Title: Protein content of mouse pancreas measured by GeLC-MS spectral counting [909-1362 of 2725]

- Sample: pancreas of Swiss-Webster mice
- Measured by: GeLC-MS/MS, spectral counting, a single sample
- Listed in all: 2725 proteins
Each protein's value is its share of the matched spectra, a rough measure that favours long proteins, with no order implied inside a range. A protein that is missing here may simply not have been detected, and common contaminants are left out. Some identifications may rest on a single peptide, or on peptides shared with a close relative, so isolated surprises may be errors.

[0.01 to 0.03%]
gene	protein
1810034K20Rik	Magnesium-dependent phosphatase 1
2900073G15Rik	myosin light chain, regulatory B-like
3110049J23Rik	Phenazine biosynthesis-like domain-containing protein 2
4931406C07Rik	Ester hydrolase C11orf54 homolog
A230046K03Rik	UPF0681 protein KIAA1033
Aarsd1	Alanyl-tRNA editing protein Aarsd1
Abhd14b	Putative protein-lysine deacylase ABHD14B
Acaa1a	3-ketoacyl-CoA thiolase A, peroxisomal
Acad8	Isobutyryl-CoA dehydrogenase, mitochondrial
Acadl	Long-chain specific acyl-CoA dehydrogenase, mitochondrial
Acads	Short-chain specific acyl-CoA dehydrogenase, mitochondrial
Acat2	Acetyl-CoA acetyltransferase, cytosolic
Acbd3	Golgi resident protein GCP60
Acp1	Low molecular weight phosphotyrosine protein phosphatase
Acsl1	Long-chain-fatty-acid--CoA ligase 1
Actr2	Actin-related protein 2
Adi1	Acireductone dioxygenase
Adpgk	ADP-dependent glucokinase
Adsl	Adenylosuccinate lyase
Adss	Adenylosuccinate synthetase isozyme 2
Agl	amylo-1,6-glucosidase, 4-alpha-glucanotransferase
Agtpbp1	Cytosolic carboxypeptidase 1
Ahsg	Alpha-2-HS-glycoprotein
Akr1b3	Aldose reductase
Akr1c13	Aldo-keto reductase family 1 member C13
Akr7a5	Aflatoxin B1 aldehyde reductase member 2
Alad	Delta-aminolevulinic acid dehydratase
Aldh3a2	Aldehyde dehydrogenase family 3 member A2
Aldh5a1	Succinate-semialdehyde dehydrogenase, mitochondrial
Amy1	Alpha-amylase 1
Ankhd1	multiple ankyrin repeats, single KH-domain homolog
Anp32e	Acidic leucine-rich nuclear phosphoprotein 32 family member E
Anxa3	Annexin A3
Ap1m2	AP-1 complex subunit mu-2
Ap2a1	AP-2 complex subunit alpha-1
Ap2a2	AP-2 complex subunit alpha-2
Ap3m1	AP-3 complex subunit mu-1
Apex1	DNA repair nuclease/redox regulator APEX1
Apoa4	Apolipoprotein A-IV
Apoo	MICOS complex subunit Mic26
Apool	MICOS complex subunit Mic27
Appl2	DCC-interacting protein 13-beta
Aqp12	Aquaporin-12
Arf4	ADP-ribosylation factor 4
Arf6	ADP-ribosylation factor 6
Arfgap1	ADP-ribosylation factor GTPase-activating protein 1
Arfip2	Arfaptin-2
Arhgef12	Rho guanine nucleotide exchange factor 12
Arid1a	AT-rich interactive domain-containing protein 1A
Arl1	ADP-ribosylation factor-like protein 1
Arl3	ADP-ribosylation factor-like protein 3
Arpc1b	Actin-related protein 2/3 complex subunit 1B
Arpc2	Actin-related protein 2/3 complex subunit 2
Arpc4	Actin-related protein 2/3 complex subunit 4
Asna1	Arsenical pump-driving ATPase
Atad3a	ATPase family AAA domain-containing protein 3A
Atl3	Atlastin-3
Atp2b1	Plasma membrane calcium-transporting ATPase 1
Atp5j	ATP synthase-coupling factor 6, mitochondrial
Atp5l	Putative uncharacterized protein
BC003331	Protein odr-4 homolog
BC030476	Uncharacterized protein C8orf47 homolog
Bet1	BET1 homolog
Blvra	Biliverdin reductase A
Bphl	Serine hydrolase BPHL
Bsg	Basigin
Btf3l4	Transcription factor BTF3 homolog 4
Bzw1	eIF5-mimic protein 2
C330023M02Rik	TPR repeat-containing protein C12orf30 homolog
C4b	Complement C4-B
Calu	Calumenin
Cap1	Adenylyl cyclase-associated protein 1
Capn2	Calpain-2 catalytic subunit
Caprin1	Caprin-1
Capzb	F-actin-capping protein subunit beta
Car2	Carbonic anhydrase 2
Carkd	Carbohydrate kinase domain-containing protein
Cast	Calpastatin
Cat	Catalase
Cc2d1b	Coiled-coil and C2 domain-containing protein 1B
Ccbl1	Kynurenine--oxoglutarate transaminase 1
Ccdc47	PAT complex subunit CCDC47
Cckar	Cholecystokinin receptor type A
Cd163	Scavenger receptor cysteine-rich type 1 protein M130
Cfl1	Cofilin-1
Chchd2	Coiled-coil-helix-coiled-coil-helix domain-containing protein 2
Chchd3	MICOS complex subunit Mic19
Chordc1	Cysteine and histidine-rich domain-containing protein 1
Ciapin1	Anamorsin
Cisd2	CDGSH iron-sulfur domain-containing protein 2
Ckap4	Cytoskeleton-associated protein 4
Clic1	Chloride intracellular channel protein 1
Clint1	Clathrin interactor 1
Clptm1l	Lipid scramblase CLPTM1L
Cnbp	CCHC-type zinc finger nucleic acid binding protein
Col6a3	Col6a3 protein
Comt1	Catechol O-methyltransferase
Cops3	COP9 signalosome complex subunit 3
Cops4	COP9 signalosome complex subunit 4
Copz1	Coatomer subunit zeta-1
Copz2	Coatomer subunit zeta-2
Cotl1	Coactosin-like protein
Cox5a	Cytochrome c oxidase subunit 5A, mitochondrial
Cpox	Oxygen-dependent coproporphyrinogen-III oxidase, mitochondrial
Crk	Adapter molecule crk
Csda	DNA-binding protein A
Csrp1	Cysteine and glycine-rich protein 1
Ctps	CTP synthase 1
Cul3	Cullin-3
Cyc1	Cytochrome c1, heme protein, mitochondrial
Cyfip1	Cytoplasmic FMR1-interacting protein 1
Cyp39a1	24-hydroxycholesterol 7-alpha-hydroxylase
D17Wsu104e	UPF0556 protein C19orf10 homolog
Dag1	Dystroglycan 1
Dak	Bifunctional ATP-dependent dihydroxyacetone kinase/FAD-AMP lyase (cyclizing)
Dap	Death-associated protein 1
Dcps	m7GpppX diphosphatase
Ddrgk1	DDRGK domain-containing protein 1
Ddx21	Nucleolar RNA helicase 2
Ddx3x	ATP-dependent RNA helicase DDX3X
Ddx6	Probable ATP-dependent RNA helicase DDX6
Dennd4c	DENN domain-containing protein 4C
Dhrs7	Dehydrogenase/reductase SDR family member 7
Dhtkd1	2-oxoadipate dehydrogenase complex component E1
Diap2	diaphanous homolog 2 isoform 2
Dlat	Dihydrolipoyllysine-residue acetyltransferase component of pyruvate dehydrogenase complex, mitochondrial
Dlst	Dihydrolipoyllysine-residue succinyltransferase component of 2-oxoglutarate dehydrogenase complex, mitochondrial
Dmxl1	DmX-like protein 1
Dmxl2	DmX-like protein 2
Dnaja1	DnaJ homolog subfamily A member 1
Dnm1l	Dynamin-1-like protein
Dock9	Dedicator of cytokinesis protein 9
Dpm1	Dolichol-phosphate mannosyltransferase subunit 1
Dpp9	Dipeptidyl peptidase 9
Dync1li1	Cytoplasmic dynein 1 light intermediate chain 1
Echdc1	Ethylmalonyl-CoA decarboxylase
Ehd4	EH domain-containing protein 4
Eif1	Eukaryotic translation initiation factor 1
Eif1a	Eukaryotic translation initiation factor 1A
Eif2b1	Translation initiation factor eIF2B subunit alpha
Eif2b2	Translation initiation factor eIF2B subunit beta
Eif3f	Eukaryotic translation initiation factor 3 subunit F
Eif4g2	Eukaryotic translation initiation factor 4 gamma 2
Eif4h	Eukaryotic translation initiation factor 4H
Eno2	Gamma-enolase
Eps15	Epidermal growth factor receptor substrate 15
Erap1	Endoplasmic reticulum aminopeptidase 1
Ergic1	Endoplasmic reticulum-Golgi intermediate compartment protein 1
Ero1l	ERO1-like protein alpha
Fam114a1	Protein Noxp20
Fam62b	Extended synaptotagmin-2
Fam98a	Protein FAM98A
Fbn1	Fibrillin-1
Fga	Fibrinogen alpha chain
Fgb	Fibrinogen beta chain
Fgg	Fibrinogen gamma chain
Fis1	Mitochondrial fission 1 protein
Flnc	Filamin-C
Fndc3b	Fibronectin type III domain-containing protein 3B
Fryl	furry homolog-like isoform 1
Fth1	Ferritin heavy chain
Ftl1	Ferritin light chain 1
G6pdx	Glucose-6-phosphate 1-dehydrogenase X
Galnt7	N-acetylgalactosaminyltransferase 7
Gapvd1	GTPase-activating protein and VPS9 domain-containing protein 1
Gcg	Pro-glucagon
Gfap	Glial fibrillary acidic protein
Gfpt2	Glutamine--fructose-6-phosphate aminotransferase [isomerizing] 2
Glod4	Glyoxalase domain-containing protein 4
Glrx3	Glutaredoxin-3
Gm10086	hypothetical protein
Gm10213	60S ribosomal protein L35a
Gm10443	40S ribosomal protein S28
Gm11273	cytochrome c oxidase, subunit Vb
Gm13072	TRM112-like protein
Gm15387	High mobility group protein B1
Gm15501	40S ribosomal protein S8
Gm2000	60S ribosomal protein L35
Gm3244	NADH dehydrogenase [ubiquinone] 1 beta subcomplex subunit 4
Gm4987	
Gm5192	similar to ribosomal protein L10a
Gm5409	Try10-like trypsinogen
Gm5453	similar to ribosomal protein L27A
Gm5614	hypothetical protein
Gm5978	hypothetical protein isoform 1
Gm6109	similar to ribosomal protein L30
Gm6158	similar to hCG1782167
Gm6816	similar to RIKEN cDNA 1110033J19 gene
Gm7806	hypothetical protein
Gm8394	similar to zeta proteasome chain
Gm9769	Prostaglandin E synthase 3
Gm9781	Eukaryotic translation initiation factor 3 subunit J
Gmps	GMP synthase [glutamine-hydrolyzing]
Gnai2	Guanine nucleotide-binding protein G(i) subunit alpha-2
Gnai3	Guanine nucleotide-binding protein G(i) subunit alpha-3
Gnas	Guanine nucleotide-binding protein G(s) subunit alpha isoforms short
Gnb1	Guanine nucleotide-binding protein G(I)/G(S)/G(T) subunit beta-1
Gnb2	Guanine nucleotide-binding protein G(I)/G(S)/G(T) subunit beta-2
Gnpnat1	Glucosamine 6-phosphate N-acetyltransferase
Golga5	Golgin subfamily A member 5
Gsn	Gelsolin
Gsr	Glutathione reductase, mitochondrial
Gsto1	Glutathione S-transferase omega-1
Gstt2	Glutathione S-transferase theta-2
Gstz1	Maleylacetoacetate isomerase
Gtf3c1	General transcription factor 3C polypeptide 1
Guk1	Guanylate kinase
H2afx	Histone H2A.x
Hbs1l	HBS1-like protein
Hcfc1	Host cell factor 1
Hdac6	Protein deacetylase HDAC6
Hisppd1	140 kDa protein
Hmgb2	High mobility group protein B2
Hnrnpc	Heterogeneous nuclear ribonucleoproteins C1/C2
Hnrnph1	Heterogeneous nuclear ribonucleoprotein H
Hnrnpm	Heterogeneous nuclear ribonucleoprotein M
Hnrnpul2	Heterogeneous nuclear ribonucleoprotein U-like protein 2
Hook1	Protein Hook homolog 1
Hrsp12	Ribonuclease UK114
Hspg2	Basement membrane-specific heparan sulfate proteoglycan core protein
Htatsf1	17S U2 SnRNP complex component HTATSF1
Iars2	Isoleucine--tRNA ligase, mitochondrial
Idh3a	Isocitrate dehydrogenase [NAD] subunit alpha, mitochondrial
Idh3g	Isocitrate dehydrogenase [NAD] subunit gamma 1, mitochondrial
Ilf2	Interleukin enhancer-binding factor 2
Impa1	Inositol monophosphatase 1
Impdh1	Inosine-5'-monophosphate dehydrogenase 1
Inppl1	Phosphatidylinositol 3,4,5-trisphosphate 5-phosphatase 2
Ints1	Integrator complex subunit 1
IPI00134378	25 kDa protein
Iqgap3	IQ motif containing GTPase activating protein 3
Itga1	Integrin alpha-1
Itpr1	Inositol 1,4,5-trisphosphate-gated calcium channel ITPR1
Itpr3	Inositol 1,4,5-trisphosphate-gated calcium channel ITPR3
Kdelr1	ER lumen protein-retaining receptor 1
Kif5a	Kinesin heavy chain isoform 5A
Klk1b5	Kallikrein 1-related peptidase b5
Krt20	Keratin, type I cytoskeletal 20
Lama4	Laminin subunit alpha-4
Larp4	La-related protein 4
Ldhb	L-lactate dehydrogenase B chain
LOC100045958	Transcriptional activator protein Pur-alpha
LOC100045999	GTP-binding nuclear protein Ran
LOC100046081	Ubiquitin thioesterase OTUB1
LOC633677	Glutamyl-prolyl-tRNA synthetase
Lypla1	Acyl-protein thioesterase 1
M6prbp1	Mannose-6-phosphate receptor-binding protein 1
Man1a	Mannosyl-oligosaccharide 1,2-alpha-mannosidase IA
Maoa	Amine oxidase [flavin-containing] A
Map2k2	Dual specificity mitogen-activated protein kinase kinase 2
Mat1a	S-adenosylmethionine synthase isoform type-1
Mat2a	S-adenosylmethionine synthase isoform type-2
Mcm3	DNA replication licensing factor MCM3
Mcm6	DNA replication licensing factor MCM6
Me2	NAD-dependent malic enzyme, mitochondrial
Metap1	Methionine aminopeptidase 1
Mlycd	Malonyl-CoA decarboxylase, mitochondrial
Mpi	Mannose-6-phosphate isomerase
Mtap1b	Microtubule-associated protein 1B
Mtch2	Mitochondrial carrier homolog 2
Mtdh	Protein LYRIC
Mthfd2	Bifunctional methylenetetrahydrofolate dehydrogenase/cyclohydrolase, mitochondrial
Mut	Methylmalonyl-CoA mutase, mitochondrial
Myo1e	Unconventional myosin-Ie
Myo5c	myosin VC
Naca	Nascent polypeptide-associated complex subunit alpha, muscle-specific form
Nap1l4	Nucleosome assembly protein 1-like 4
Naprt1	Nicotinate phosphoribosyltransferase
Nbea	Neurobeachin
Ncln	BOS complex subunit NCLN
Ncor2	Nuclear receptor corepressor 2
Ndufa12	NADH dehydrogenase [ubiquinone] 1 alpha subcomplex subunit 12
Ndufa13	NADH dehydrogenase [ubiquinone] 1 alpha subcomplex subunit 13
Ndufa4	Cytochrome c oxidase subunit NDUFA4
Ndufa6	NADH dehydrogenase [ubiquinone] 1 alpha subcomplex subunit 6
Ndufa8	NADH dehydrogenase [ubiquinone] 1 alpha subcomplex subunit 8
Ndufb8	NADH dehydrogenase [ubiquinone] 1 beta subcomplex subunit 8, mitochondrial
Ndufs6	NADH dehydrogenase [ubiquinone] iron-sulfur protein 6, mitochondrial
Nid1	Nidogen-1
Nit2	Omega-amidase NIT2
Nmt1	Glycylpeptide N-tetradecanoyltransferase 1
Nudc	Nuclear migration protein nudC
Nudt2	Bis(5'-nucleosyl)-tetraphosphatase [asymmetrical]
Nup155	Nuclear pore complex protein Nup155
Nup214	Nuclear pore complex protein Nup214
Opa1	Dynamin-like GTPase OPA1, mitochondrial
Os9	Protein OS-9
Oxct1	Succinyl-CoA:3-ketoacid coenzyme A transferase 1, mitochondrial
Pabpc2	poly A binding protein, cytoplasmic 2
Pacsin2	Protein kinase C and casein kinase substrate in neurons protein 2
Paics	Bifunctional phosphoribosylaminoimidazole carboxylase/phosphoribosylaminoimidazole succinocarboxamide synthetase
Papss1	Bifunctional 3'-phosphoadenosine 5'-phosphosulfate synthase 1
Pcbd1	Pterin-4-alpha-carbinolamine dehydratase
Pcyox1	Prenylcysteine oxidase 1
Pdcd6	Programmed cell death protein 6
Pdhb	Pyruvate dehydrogenase E1 component subunit beta, mitochondrial
Pdia5	Protein disulfide-isomerase A5
Pepd	Xaa-Pro dipeptidase
Pfdn4	prefoldin 4 isoform 1
Pgrmc2	Membrane-associated progesterone receptor component 2
Pik3r4	Phosphoinositide 3-kinase regulatory subunit 4
Pitpna	Phosphatidylinositol transfer protein alpha isoform
Pitpnb	Phosphatidylinositol transfer protein beta isoform
Pkn2	Serine/threonine-protein kinase N2
Pla2g1b	Phospholipase A2
Plcb1	1-phosphatidylinositol 4,5-bisphosphate phosphodiesterase beta-1
Pls1	Plastin-1
Pm20d1	N-fatty-acyl-amino acid synthase/hydrolase PM20D1
Pnp1	Purine nucleoside phosphorylase
Por	NADPH--cytochrome P450 reductase
Ppfia1	Liprin-alpha 1
Ppid	Peptidyl-prolyl cis-trans isomerase D
Ppp1cc	Serine/threonine-protein phosphatase PP1-gamma catalytic subunit
Ppp1r7	Protein phosphatase 1 regulatory subunit 7
Ppp2r1b	Serine/threonine-protein phosphatase 2A 65 kDa regulatory subunit A beta isoform
Ppp2r4	Serine/threonine-protein phosphatase 2A regulatory subunit B'
Prkaca	cAMP-dependent protein kinase catalytic subunit alpha
Prmt1	Protein arginine N-methyltransferase 1
Prmt5	Protein arginine N-methyltransferase 5
Prpsap1	Phosphoribosyl pyrophosphate synthase-associated protein 1
Psma3	Proteasome subunit alpha type-3
Psma7	Proteasome subunit alpha type-7
Psma8	Proteasome subunit alpha type-8
Psmb3	Proteasome subunit beta type-3
Psmb7	Proteasome subunit beta type-7
Psmc4	26S proteasome regulatory subunit 6B
Psmd4	26S proteasome non-ATPase regulatory subunit 4
Psme1	Proteasome activator complex subunit 1
Psme2	Proteasome activator complex subunit 2
Psme3	Proteasome activator complex subunit 3
Ptplad1	Protein tyrosine phosphatase-like protein PTPLAD1
Pycard	Apoptosis-associated speck-like protein containing a CARD
Pycrl	Pyrroline-5-carboxylate reductase 3
Pygb	Glycogen phosphorylase, brain form
Qsox2	Sulfhydryl oxidase 2
Rab1b	Ras-related protein Rab-1B
Rab3a	Ras-related protein Rab-3A
Rab3d	Ras-related protein Rab-3D
Rab5b	Ras-related protein Rab-5B
Rab8a	Ras-related protein Rab-8A
Rabgap1	Rab GTPase-activating protein 1
Rac1	Ras-related C3 botulinum toxin substrate 1
Rad23b	UV excision repair protein RAD23 homolog B
Rbbp9	Serine hydrolase RBBP9
Rbm26	RNA-binding protein 26
Rbm3	RNA-binding protein 3
Rbm47	RNA-binding protein 47
Rcc2	Protein RCC2
Rdx	Radixin
Reg3a	Regenerating islet-derived protein 3-alpha
Reg3g	Regenerating islet-derived protein 3-gamma
Rer1	Protein RER1
Rnf20	E3 ubiquitin-protein ligase BRE1A
Rpl11	Large ribosomal subunit protein uL5
Rpl32	Large ribosomal subunit protein eL32
Rps15a	Small ribosomal subunit protein uS8
Rps27l	Small ribosomal subunit protein eS27-like
Rtn4	Reticulon-4
Sae1	SUMO-activating enzyme subunit 1
Sart3	Spliceosome associated factor 3, U4/U6 recycling protein
Scfd2	Sec1 family domain-containing protein 2
Scrn2	Secernin-2
Scyl1	N-terminal kinase-like protein
Sdhb	Succinate dehydrogenase [ubiquinone] iron-sulfur subunit, mitochondrial
Sdhc	Succinate dehydrogenase cytochrome b560 subunit, mitochondrial
Sec11a	Signal peptidase complex catalytic subunit SEC11A
Sec13	Protein SEC13 homolog
Sec62	Translocation protein SEC62
Sept7	cell division cycle 10 homolog
Serpinb1b	Leukocyte elastase inhibitor B
Sf3b2	Splicing factor 3B subunit 2
Sfpq	Splicing factor, proline- and glutamine-rich
Sfxn1	Sideroflexin-1
Sh3bgrl	Adapter Sh3bgrl
Skp1a	S-phase kinase-associated protein 1
Slc16a1	Monocarboxylate transporter 1
Slc25a1	Tricarboxylate transport protein, mitochondrial
Slc25a13	Electrogenic aspartate/glutamate antiporter SLC25A13, mitochondrial
Slc25a22	Mitochondrial glutamate carrier 1
Slc30a7	Zinc transporter 7
Slc35b1	Solute carrier family 35 member B1
Slc38a10	Solute carrier family 38 member 10
Slc7a1	High affinity cationic amino acid transporter 1
Slc7a8	Large neutral amino acids transporter small subunit 2
Smarca4	SWI/SNF-related matrix-associated actin-dependent regulator of chromatin subfamily A member 4
Smc1a	Structural maintenance of chromosomes protein 1A
Smc3	Structural maintenance of chromosomes protein 3
Snx2	Sorting nexin-2
Snx5	Sorting nexin-5
Sod2	Superoxide dismutase [Mn], mitochondrial
Spr	Sepiapterin reductase
Sqrdl	Sulfide:quinone oxidoreductase, mitochondrial
Srrt	Serrate RNA effector molecule homolog
Ssr1	Translocon-associated protein subunit alpha
Stat3	Signal transducer and activator of transcription 3
Stk39	STE20/SPS1-related proline-alanine-rich protein kinase
Stx5a	Syntaxin-5
Stxbp2	Syntaxin-binding protein 2
Suclg1	Succinate--CoA ligase [ADP/GDP-forming] subunit alpha, mitochondrial
Sugt1	Protein SGT1 homolog
Sycn	Syncollin
Sypl	Synaptophysin-like protein 1
Tagln	Transgelin
Tarbp1	tRNA (guanosine(18)-2'-O)-methyltransferase TARBP1
Tbc1d4	TBC1 domain family member 4
Tbc1d9b	TBC1 domain family member 9B
Tbcb	Tubulin-folding cofactor B
Tcea1	Transcription elongation factor A protein 1
Tceb2	Transcription elongation factor B polypeptide 2
Tfg	Trk-fused
Timm44	Mitochondrial import inner membrane translocase subunit TIM44
Timm50	Mitochondrial import inner membrane translocase subunit TIM50
Tjp2	Tight junction protein 2
Tm9sf4	Transmembrane 9 superfamily member 4
Tmed4	Transmembrane emp24 domain-containing protein 4
Tmem97	Sigma intracellular receptor 2
Tpd52l2	Tumor protein D54
Tpm4	Tropomyosin alpha-4 chain
Tpr	Nucleoprotein TPR
Trabd	TraB domain-containing protein
Trappc9	Trafficking protein particle complex subunit 9
Tsn	Translin
Tst	Thiosulfate sulfurtransferase
Twf1	Twinfilin-1
Txnl1	Thioredoxin-like protein 1
Txnrd1	Thioredoxin reductase 1, cytoplasmic
Ubap2	Ubiquitin-associated protein 2
Ubap2l	Ubiquitin-associated protein 2-like
Ube2k	Ubiquitin-conjugating enzyme E2 K
Ube2m	NEDD8-conjugating enzyme Ubc12
Ube2v1	Ubiquitin-conjugating enzyme E2 variant 1
Ubr1	E3 ubiquitin-protein ligase UBR1
Ubr3	E3 ubiquitin-protein ligase UBR3
Uchl4	Ubiquitin carboxyl-terminal hydrolase isozyme L4
Uchl5	Ubiquitin carboxyl-terminal hydrolase isozyme L5
Ufc1	Ubiquitin-fold modifier-conjugating enzyme 1
Ufsp2	Ufm1-specific protease 2
Umps	Uridine 5'-monophosphate synthase
Upf2	Regulator of nonsense transcripts 2
Uqcrb	Cytochrome b-c1 complex subunit 7
Usp14	Ubiquitin carboxyl-terminal hydrolase 14
Usp19	Ubiquitin carboxyl-terminal hydrolase 19
Vac14	Protein VAC14 homolog
Vat1	Synaptic vesicle membrane protein VAT-1 homolog
Vkorc1	Vitamin K epoxide reductase complex subunit 1
Wdr1	WD repeat-containing protein 1
Wdr61	WD repeat-containing protein 61
Wnk2	Serine/threonine-protein kinase WNK2
Xdh	Xanthine dehydrogenase/oxidase
Xpo7	Exportin-7
Xrn1	5'-3' exoribonuclease 1
Ywhab	14-3-3 protein beta/alpha
Ywhag	14-3-3 protein gamma
Ywhah	14-3-3 protein eta